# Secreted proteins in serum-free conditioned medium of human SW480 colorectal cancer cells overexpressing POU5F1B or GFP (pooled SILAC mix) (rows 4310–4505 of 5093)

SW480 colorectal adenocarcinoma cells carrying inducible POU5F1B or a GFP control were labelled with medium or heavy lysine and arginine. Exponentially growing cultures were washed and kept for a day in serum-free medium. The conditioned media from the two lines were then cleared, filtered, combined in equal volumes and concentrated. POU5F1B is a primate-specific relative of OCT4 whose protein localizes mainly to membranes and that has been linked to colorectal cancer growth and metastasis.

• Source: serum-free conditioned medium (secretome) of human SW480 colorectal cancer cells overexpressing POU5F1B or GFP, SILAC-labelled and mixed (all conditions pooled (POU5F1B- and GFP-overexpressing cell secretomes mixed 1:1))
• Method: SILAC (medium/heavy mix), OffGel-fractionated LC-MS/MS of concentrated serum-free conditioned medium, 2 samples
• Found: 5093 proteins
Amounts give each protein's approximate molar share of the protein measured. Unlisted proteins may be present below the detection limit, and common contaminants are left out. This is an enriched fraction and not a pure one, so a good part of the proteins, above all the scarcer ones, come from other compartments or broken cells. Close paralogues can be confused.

• TACO1 – Translational activator of cytochrome c oxidase 1 [0.28 ppm, annotated in: mitochondrion]
• EPS8L3 – Epidermal growth factor receptor kinase substrate 8-like protein 3 [0.28 ppm, annotated in: cytoplasm]
• GCC2 – GRIP and coiled-coil domain-containing protein 2 [0.28 ppm, annotated in: cytoplasm and Golgi]
• LUZP1 – Leucine zipper protein 1 [0.28 ppm, annotated in: cytoplasm and cytoskeleton]
• SUSD2 – Sushi domain-containing protein 2 [0.28 ppm, annotated in: cell membrane]
• LSG1 – Large subunit GTPase 1 homolog [0.28 ppm, annotated in: cytoplasm and endoplasmic reticulum]
• PTPRD – Receptor-type tyrosine-protein phosphatase delta [0.28 ppm, annotated in: membrane]
• PI4K2A – Phosphatidylinositol 4-kinase type 2-alpha [0.28 ppm, annotated in: Golgi and membrane raft]
• CLMN – Calmin [0.28 ppm, annotated in: membrane]
• PDS5B – Sister chromatid cohesion protein PDS5 homolog B [0.28 ppm, annotated in: nucleus]
• SPRY2 – Protein sprouty homolog 2 [0.28 ppm, annotated in: cytoplasm and cytoskeleton]
• ANKHD1 – Ankyrin repeat and KH domain-containing protein 1 [0.28 ppm, annotated in: cytoplasm]
• DMTN – Dematin [0.27 ppm, annotated in: cytoplasm and cytosol]
• RAB4A – Ras-related protein Rab-4A [0.27 ppm, annotated in: membrane and cytoplasm]
• SPTLC1 – Serine palmitoyltransferase 1 [0.27 ppm, annotated in: endoplasmic reticulum]
• FLAD1 – FAD synthase [0.27 ppm, annotated in: mitochondrion and cytoplasm]
• P4HTM – Transmembrane prolyl 4-hydroxylase [0.27 ppm, annotated in: endoplasmic reticulum]
• TRAF6 – TNF receptor-associated factor 6 [0.27 ppm, annotated in: cytoplasm and cell cortex]
• ARHGAP17 – Rho GTPase-activating protein 17 [0.27 ppm, annotated in: membrane and cytoplasm]
• FKBP15 – FK506-binding protein 15 [0.27 ppm, annotated in: cytoplasm and cell projection]
• AFF1 – AF4/FMR2 family member 1 [0.27 ppm, annotated in: nucleus]
• EPS8 – Epidermal growth factor receptor kinase substrate 8 [0.27 ppm, annotated in: cytoplasm and cell cortex]
• PLA2G4E – Cytosolic phospholipase A2 epsilon [0.27 ppm, annotated in: cytoplasm and cytosol]
• TGFBRAP1 – Transforming growth factor-beta receptor-associated protein 1 [0.27 ppm, annotated in: cytoplasm and early endosome]
• ATP2B1 – Plasma membrane calcium-transporting ATPase 1 [0.27 ppm, annotated in: cell membrane and basolateral cell membrane]
• FKBP14 – Peptidyl-prolyl cis-trans isomerase FKBP14 [0.27 ppm, annotated in: endoplasmic reticulum]
• RAD21 – Double-strand-break repair protein rad21 homolog [0.27 ppm, annotated in: nucleus and chromosome]
• FBN2 – Fibrillin-2 [0.27 ppm, annotated in: secreted and extracellular space]
• GGT5 – Glutathione hydrolase 5 proenzyme [0.27 ppm, annotated in: membrane]
• TBC1D10B – TBC1 domain family member 10B [0.27 ppm, annotated in: cytoplasm and cell membrane]
• HTATIP2 – Protein HTATIP2 [0.27 ppm, annotated in: cytoplasm]
• DHDDS – Dehydrodolichyl diphosphate synthase complex subunit DHDDS [0.26 ppm, annotated in: endoplasmic reticulum]
• CERT1 – Ceramide transfer protein [0.26 ppm, annotated in: cytoplasm and Golgi]
• TSC22D2 – TSC22 domain family protein 2 [0.26 ppm]
• UXT – Protein UXT [0.26 ppm, annotated in: cytoplasm and nucleus]
• IL17RD – Interleukin-17 receptor D [0.26 ppm, annotated in: Golgi and cell membrane]
• TRMT13 – tRNA:m(4)X modification enzyme TRM13 homolog [0.26 ppm]
• FMR1 – Fragile X messenger ribonucleoprotein 1 [0.26 ppm, annotated in: cytoplasm and cytoplasmic ribonucleoprotein granule]
• SEC23IP – SEC23-interacting protein [0.26 ppm, annotated in: cytoplasmic vesicle and copii-coated vesicle membrane]
• ZC3H11A – Zinc finger CCCH domain-containing protein 11A [0.26 ppm, annotated in: nucleus]
• NUP98 – Nuclear pore complex protein Nup98-Nup96 [0.26 ppm, annotated in: nucleus and nuclear pore complex]
• TMEM214 – Transmembrane protein 214 [0.26 ppm, annotated in: endoplasmic reticulum]
• URI1 – Unconventional prefoldin RPB5 interactor 1 [0.26 ppm, annotated in: nucleus and cytoplasm]
• BNIP2 – BCL2/adenovirus E1B 19 kDa protein-interacting protein 2 [0.26 ppm, annotated in: cytoplasm and perinuclear region]
• ANO6 – Anoctamin-6 [0.26 ppm, annotated in: cell membrane]
• TMED9 – Transmembrane emp24 domain-containing protein 9 [0.26 ppm, annotated in: endoplasmic reticulum and Golgi]
• COMMD5 – COMM domain-containing protein 5 [0.26 ppm, annotated in: cytoplasm and nucleus]
• CNTN3 – Contactin-3 [0.26 ppm, annotated in: cell membrane]
• DVL1/DVL1P1 – Segment polarity protein dishevelled homolog DVL-1 [0.26 ppm, annotated in: cell membrane and cytoplasm]
• SKIC3 – Superkiller complex protein 3 [0.25 ppm, annotated in: cytoplasm and nucleus]
• ZNF384 – Zinc finger protein 384 [0.25 ppm, annotated in: nucleus]
• CARD19 – Caspase recruitment domain-containing protein 19 [0.25 ppm, annotated in: nucleus and endoplasmic reticulum]
• LARP4B – La-related protein 4B [0.25 ppm, annotated in: cytoplasm and cytosol]
• SYNE2 – Nesprin-2 [0.25 ppm, annotated in: nucleus and sarcoplasmic reticulum membrane]
• AKAP9 – A-kinase anchor protein 9 [0.25 ppm, annotated in: Golgi and cytoplasm]
• CD8B/CD8B2 – T-cell surface glycoprotein CD8 beta chain [0.25 ppm, annotated in: cell membrane and secreted]
• PRKAG1 – 5'-AMP-activated protein kinase subunit gamma-1 [0.25 ppm]
• NHSL1 – NHS-like protein 1 [0.25 ppm]
• ZNF691 – Zinc finger protein 691 [0.25 ppm, annotated in: nucleus]
• ARHGEF2 – Rho guanine nucleotide exchange factor 2 [0.25 ppm, annotated in: cytoplasm and cytoskeleton]
• AP4S1 – AP-4 complex subunit sigma-1 [0.25 ppm, annotated in: Golgi]
• CLP1 – Polyribonucleotide 5'-hydroxyl-kinase Clp1 [0.25 ppm, annotated in: nucleus]
• OGT – UDP-N-acetylglucosamine--peptide N-acetylglucosaminyltransferase 110 kDa subunit [0.25 ppm, annotated in: nucleus and cytoplasm]
• MRPL14 – Large ribosomal subunit protein uL14m [0.25 ppm, annotated in: mitochondrion]
• CEP135 – Centrosomal protein of 135 kDa [0.25 ppm, annotated in: cytoplasm and cytoskeleton]
• NSD1 – Histone-lysine N-methyltransferase, H3 lysine-36 specific [0.25 ppm, annotated in: nucleus and chromosome]
• CCM2 – Cerebral cavernous malformations 2 protein [0.25 ppm, annotated in: cytoplasm]
• TMEM131 – Transmembrane protein 131 [0.25 ppm, annotated in: membrane]
• SPTBN2 – Spectrin beta chain, non-erythrocytic 2 [0.25 ppm, annotated in: cytoplasm and cytoskeleton]
• CHPF – Chondroitin sulfate synthase 2 [0.25 ppm, annotated in: Golgi and cytoplasm]
• TESMIN – Tesmin [0.25 ppm, annotated in: cytoplasm and nucleus]
• AP1G2 – AP-1 complex subunit gamma-like 2 [0.25 ppm, annotated in: Golgi and cytoplasmic vesicle membrane]
• TRAP1 – Heat shock protein 75 kDa, mitochondrial [0.25 ppm, annotated in: mitochondrion]
• AKAP8L – A-kinase anchor protein 8-like [0.25 ppm, annotated in: nucleus and pml body]
• TECPR2 – Tectonin beta-propeller repeat-containing protein 2 [0.25 ppm]
• NFAT5 – Nuclear factor of activated T-cells 5 [0.25 ppm, annotated in: nucleus and cytoplasm]
• TTC19 – Tetratricopeptide repeat protein 19, mitochondrial [0.24 ppm, annotated in: mitochondrion]
• C11orf52 – Uncharacterized protein C11orf52 [0.24 ppm]
• ACTN2 – Alpha-actinin-2 [0.24 ppm, annotated in: cytoplasm and myofibril]
• DNMBP – Dynamin-binding protein [0.24 ppm, annotated in: cytoplasm and Golgi]
• ERCC8 – DNA excision repair protein ERCC-8 [0.24 ppm, annotated in: nucleus and chromosome]
• RBFOX2 – RNA binding protein fox-1 homolog 2 [0.24 ppm, annotated in: nucleus and cytoplasm]
• RAB11FIP5 – Rab11 family-interacting protein 5 [0.24 ppm, annotated in: cytoplasm and recycling endosome membrane]
• UFSP2 – Ufm1-specific protease 2 [0.24 ppm, annotated in: endoplasmic reticulum and cytoplasm]
• ERI3 – ERI1 exoribonuclease 3 [0.24 ppm]
• LRRC57 – Leucine-rich repeat-containing protein 57 [0.24 ppm, annotated in: membrane]
• RFC3 – Replication factor C subunit 3 [0.24 ppm, annotated in: nucleus]
• ODR4 – Protein odr-4 homolog [0.24 ppm, annotated in: membrane]
• TNFRSF10A – Tumor necrosis factor receptor superfamily member 10A [0.24 ppm, annotated in: cell membrane and membrane raft]
• PLCB4 – 1-phosphatidylinositol 4,5-bisphosphate phosphodiesterase beta-4 [0.24 ppm, annotated in: cell membrane]
• RPS6KA1 – Ribosomal protein S6 kinase alpha-1 [0.24 ppm, annotated in: nucleus and cytoplasm]
• MON2 – Protein MON2 homolog [0.24 ppm, annotated in: early endosome membrane]
• TAPBPL – Tapasin-related protein [0.24 ppm, annotated in: cell membrane and endoplasmic reticulum]
• TRAPPC4 – Trafficking protein particle complex subunit 4 [0.24 ppm, annotated in: postsynaptic cell membrane and Golgi]
• TRMT2A – tRNA (uracil-5-)-methyltransferase homolog A [0.24 ppm, annotated in: cytoplasm and cytosol]
• ZBED4 – Zinc finger BED domain-containing protein 4 [0.24 ppm, annotated in: nucleus and cytoplasm]
• RBM19 – Probable RNA-binding protein 19 [0.24 ppm, annotated in: nucleus and nucleolus]
• APMAP – Adipocyte plasma membrane-associated protein [0.24 ppm, annotated in: membrane]
• BAG1 – BAG family molecular chaperone regulator 1 [0.24 ppm, annotated in: nucleus and cytoplasm]
• HLCS – Biotin--protein ligase [0.24 ppm, annotated in: cytoplasm and mitochondrion]
• RAD50 – DNA repair protein RAD50 [0.24 ppm, annotated in: nucleus and chromosome]
• SHKBP1 – SH3KBP1-binding protein 1 [0.23 ppm, annotated in: lysosome]
• CUL5 – Cullin-5 [0.23 ppm, annotated in: nucleus]
• SHB – SH2 domain-containing adapter protein B [0.23 ppm, annotated in: cytoplasm and cell membrane]
• MSL1 – Male-specific lethal 1 homolog [0.23 ppm, annotated in: nucleus and nucleoplasm]
• ATG7 – Ubiquitin-like modifier-activating enzyme ATG7 [0.23 ppm, annotated in: cytoplasm and preautophagosomal structure]
• METTL9 – Protein-L-histidine N-pros-methyltransferase [0.23 ppm, annotated in: endoplasmic reticulum and mitochondrion]
• NBEAL1 – Neurobeachin-like protein 1 [0.23 ppm]
• DPM1 – Dolichol-phosphate mannosyltransferase subunit 1 [0.23 ppm, annotated in: endoplasmic reticulum]
• SLX4IP – Protein SLX4IP [0.23 ppm]
• ALDH4A1 – Delta-1-pyrroline-5-carboxylate dehydrogenase, mitochondrial [0.23 ppm, annotated in: mitochondrion]
• NCK2 – Cytoplasmic protein NCK2 [0.23 ppm, annotated in: cytoplasm and endoplasmic reticulum]
• TRAPPC10 – Trafficking protein particle complex subunit 10 [0.23 ppm, annotated in: Golgi]
• MED13 – Mediator of RNA polymerase II transcription subunit 13 [0.23 ppm, annotated in: nucleus]
• COL11A2 – Collagen alpha-2(XI) chain [0.23 ppm, annotated in: secreted and extracellular space]
• PHACTR4 – Phosphatase and actin regulator 4 [0.23 ppm, annotated in: cytoplasm and cell projection]
• EPS8L1 – Epidermal growth factor receptor kinase substrate 8-like protein 1 [0.23 ppm, annotated in: cytoplasm]
• ANGPTL2 – Angiopoietin-related protein 2 [0.23 ppm, annotated in: secreted]
• HSPA1L – Heat shock 70 kDa protein 1-like [0.23 ppm]
• CCHCR1 – Coiled-coil alpha-helical rod protein 1 [0.23 ppm, annotated in: cytoplasm and nucleus]
• MAPT – Microtubule-associated protein tau [0.23 ppm, annotated in: cytoplasm and cytosol]
• DZIP1L – Cilium assembly protein DZIP1L [0.23 ppm, annotated in: cytoplasm and cytoskeleton]
• BTAF1 – TATA-binding protein-associated factor 172 [0.23 ppm, annotated in: nucleus]
• INTS11 – Integrator complex subunit 11 [0.22 ppm, annotated in: nucleus and cytoplasm]
• EDARADD – Ectodysplasin-A receptor-associated adapter protein [0.22 ppm, annotated in: cytoplasm]
• RWDD2B – RWD domain-containing protein 2B [0.22 ppm]
• KATNIP – Katanin-interacting protein [0.22 ppm, annotated in: cytoplasm and cytoskeleton]
• C1orf198 – Uncharacterized protein C1orf198 [0.22 ppm, annotated in: cytoplasm]
• VAC14 – Protein VAC14 homolog [0.22 ppm, annotated in: endosome membrane and microsome membrane]
• TIMELESS – Protein timeless homolog [0.22 ppm, annotated in: nucleus and chromosome]
• ZFYVE9 – Zinc finger FYVE domain-containing protein 9 [0.22 ppm, annotated in: cytoplasm and early endosome membrane]
• PARG – Poly(ADP-ribose) glycohydrolase [0.22 ppm, annotated in: nucleus and cytoplasm]
• CAMSAP3 – Calmodulin-regulated spectrin-associated protein 3 [0.22 ppm, annotated in: cytoplasm and cytoskeleton]
• TACC2 – Transforming acidic coiled-coil-containing protein 2 [0.22 ppm, annotated in: cytoplasm and nucleus]
• PKHD1L1 – Fibrocystin-L [0.22 ppm, annotated in: membrane and cell projection]
• CLCN7 – H(+)/Cl(-) exchange transporter 7 [0.22 ppm, annotated in: lysosome]
• CARMIL1 – F-actin-uncapping protein LRRC16A [0.22 ppm, annotated in: cytoplasm and cytoskeleton]
• NHS – Actin remodeling regulator NHS [0.22 ppm, annotated in: apical cell membrane and cell projection]
• KAT8 – Histone acetyltransferase KAT8 [0.22 ppm, annotated in: nucleus and chromosome]
• CARNMT1 – Carnosine N-methyltransferase [0.22 ppm, annotated in: cytoplasm and cytosol]
• MKLN1 – Muskelin [0.22 ppm, annotated in: cytoplasm and cytosol]
• UFL1 – E3 UFM1-protein ligase 1 [0.22 ppm, annotated in: endoplasmic reticulum and cytoplasm]
• ALDH18A1 – Delta-1-pyrroline-5-carboxylate synthase [0.22 ppm, annotated in: mitochondrion]
• CAVIN2 – Caveolae-associated protein 2 [0.22 ppm, annotated in: cytoplasm and cytosol]
• PBX2 – Pre-B-cell leukemia transcription factor 2 [0.22 ppm, annotated in: nucleus]
• GALNT3 – Polypeptide N-acetylgalactosaminyltransferase 3 [0.21 ppm, annotated in: Golgi]
• TRIM56 – E3 ubiquitin-protein ligase TRIM56 [0.21 ppm, annotated in: cytoplasm]
• POLR3D – DNA-directed RNA polymerase III subunit RPC4 [0.21 ppm, annotated in: nucleus]
• WDR59 – GATOR2 complex protein WDR59 [0.21 ppm, annotated in: lysosome]
• MED8 – Mediator of RNA polymerase II transcription subunit 8 [0.21 ppm, annotated in: nucleus]
• SERINC2 – Serine incorporator 2 [0.21 ppm, annotated in: cell membrane]
• GOLGA5 – Golgin subfamily A member 5 [0.21 ppm, annotated in: Golgi]
• NOTCH3 – Neurogenic locus notch homolog protein 3 [0.21 ppm, annotated in: cell membrane and nucleus]
• ZDHHC20 – Palmitoyltransferase ZDHHC20 [0.21 ppm, annotated in: Golgi and cell membrane]
• MIF4GD – MIF4G domain-containing protein [0.21 ppm, annotated in: cytoplasm and nucleus]
• CWC22 – Pre-mRNA-splicing factor CWC22 homolog [0.21 ppm, annotated in: nucleus]
• NELFB – Negative elongation factor B [0.21 ppm, annotated in: nucleus]
• TRAF3 – TNF receptor-associated factor 3 [0.21 ppm, annotated in: cytoplasm and endosome]
• ZCCHC9 – Zinc finger CCHC domain-containing protein 9 [0.21 ppm, annotated in: nucleus and nucleolus]
• OSBPL1A – Oxysterol-binding protein-related protein 1 [0.21 ppm, annotated in: late endosome]
• ZNF451 – E3 SUMO-protein ligase ZNF451 [0.21 ppm, annotated in: nucleus and pml body]
• B3GALNT2 – UDP-GalNAc:beta-1,3-N-acetylgalactosaminyltransferase 2 [0.21 ppm, annotated in: Golgi and endoplasmic reticulum]
• BLTP2 – Bridge-like lipid transfer protein family member 2 [0.21 ppm, annotated in: cell membrane and endoplasmic reticulum]
• PDCD4 – Programmed cell death protein 4 [0.21 ppm, annotated in: nucleus and cytoplasm]
• MMUT – Methylmalonyl-CoA mutase, mitochondrial [0.21 ppm, annotated in: mitochondrion and cytoplasm]
• KPTN – KICSTOR complex protein kaptin [0.21 ppm, annotated in: lysosome and cell projection]
• ZNHIT6 – Box C/D snoRNA protein 1 [0.21 ppm]
• SYNE1 – Nesprin-1 [0.21 ppm, annotated in: nucleus and cytoplasm]
• NDUFAF4 – NADH dehydrogenase [ubiquinone] 1 alpha subcomplex assembly factor 4 [0.21 ppm, annotated in: mitochondrion and membrane]
• KAT5 – Histone acetyltransferase KAT5 [0.21 ppm, annotated in: nucleus and chromosome]
• VAV2 – Guanine nucleotide exchange factor VAV2 [0.21 ppm]
• ATG4B – Cysteine protease ATG4B [0.21 ppm, annotated in: cytoplasm and cytosol]
• POP7 – Ribonuclease P protein subunit p20 [0.21 ppm, annotated in: nucleus and nucleolus]
• ZFYVE16 – Zinc finger FYVE domain-containing protein 16 [0.21 ppm, annotated in: cytoplasm and early endosome membrane]
• CDC42BPB – Serine/threonine-protein kinase MRCK beta [0.21 ppm, annotated in: cytoplasm and cell membrane]
• AURKA – Aurora kinase A [0.21 ppm, annotated in: cytoplasm and cytoskeleton]
• DNAJC10 – DnaJ homolog subfamily C member 10 [0.2 ppm, annotated in: endoplasmic reticulum]
• LY75/CD302 – Lymphocyte antigen 75 [0.2 ppm, annotated in: membrane]
• SERPINA6 – Corticosteroid-binding globulin [0.2 ppm, annotated in: secreted]
• MVP – Major vault protein [0.2 ppm, annotated in: cytoplasm and nucleus]
• KIAA1549 – UPF0606 protein KIAA1549 [0.2 ppm, annotated in: membrane and cell projection]
• RTF1 – RNA polymerase-associated protein RTF1 homolog [0.2 ppm, annotated in: nucleus and nucleoplasm]
• COL1A1 – Collagen alpha-1(I) chain [0.2 ppm, annotated in: secreted and extracellular space]
• ACSF3 – Malonate--CoA ligase ACSF3, mitochondrial [0.2 ppm, annotated in: mitochondrion]
• VPS53 – Vacuolar protein sorting-associated protein 53 homolog [0.2 ppm, annotated in: Golgi and endosome membrane]
• CEP63 – Centrosomal protein of 63 kDa [0.2 ppm, annotated in: cytoplasm and cytoskeleton]
• GLI3 – Transcriptional activator GLI3 [0.2 ppm, annotated in: nucleus and cytoplasm]
• CDK4 – Cyclin-dependent kinase 4 [0.2 ppm, annotated in: cytoplasm and nucleus]
• CLSPN – Claspin [0.2 ppm, annotated in: nucleus]
• ACD – Adrenocortical dysplasia protein homolog [0.2 ppm, annotated in: nucleus and chromosome]
• CFAP298 – Cilia- and flagella-associated protein 298 [0.2 ppm, annotated in: cytoplasm and cytoskeleton]
• ATP12A – Potassium-transporting ATPase alpha chain 2 [0.2 ppm, annotated in: apical cell membrane]
• CHN2 – Beta-chimaerin [0.2 ppm, annotated in: membrane]
• ALPG/ALPP – Alkaline phosphatase, germ cell type [0.2 ppm, annotated in: cell membrane]
• GNB1L – Guanine nucleotide-binding protein subunit beta-like protein 1 [0.2 ppm, annotated in: cytoplasm and nucleus]
• SCRIB – Protein scribble homolog [0.2 ppm, annotated in: cell membrane and cell junction]